== prfC, Peptide chain release factor 3 in Pseudomonas aeruginosa ==

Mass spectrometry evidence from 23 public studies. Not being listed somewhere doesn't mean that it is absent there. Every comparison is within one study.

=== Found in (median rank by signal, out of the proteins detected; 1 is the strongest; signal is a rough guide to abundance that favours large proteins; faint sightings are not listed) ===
• cultured cells (Pseudomonas aeruginosa with Pseudomonas phage WCHPA-P1) | #300 of 3400 (1 study)
• cultured cells (Pseudomonas aeruginosa with Pseudomonas phage phiKZ) | #280 of 3000 (2 studies, 270 to 290)
• cultured cells | #690 of 2700 (19 studies, middle half 570 to 890)
• intracellular in epithelial cells (Pseudomonas aeruginosa with Homo sapiens) | #1300 of 4200 (1 study)

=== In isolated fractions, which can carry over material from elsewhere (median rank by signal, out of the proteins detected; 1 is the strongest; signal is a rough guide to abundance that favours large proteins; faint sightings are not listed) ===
• cultured cells, soluble fraction | #460 of 2200 (1 study)

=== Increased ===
• Pseudomonas aeruginosa UCBPP-PA14 cells in MOPS minimal medium | nutrient-replete growth vs 48 h nitrogen starvation | 1.5x (n=4)
• Pseudomonas aeruginosa PA14 liquid cultures | 3 h vs 1 h of growth | 1.8x (n=4)